**mt-Co2, Cytochrome c oxidase subunit 2, Mus musculus**

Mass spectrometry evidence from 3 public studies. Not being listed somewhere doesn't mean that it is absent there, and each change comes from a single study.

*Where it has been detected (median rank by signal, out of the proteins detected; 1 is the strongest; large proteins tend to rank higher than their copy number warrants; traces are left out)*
• plantaris muscle  #32 of 300 (1 study)
• intestinal organoids  #340 of 2700 (1 study)

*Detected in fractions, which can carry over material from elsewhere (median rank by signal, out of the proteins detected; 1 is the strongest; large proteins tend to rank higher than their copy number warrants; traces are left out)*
• synaptosomes  #71 of 1600 (1 study)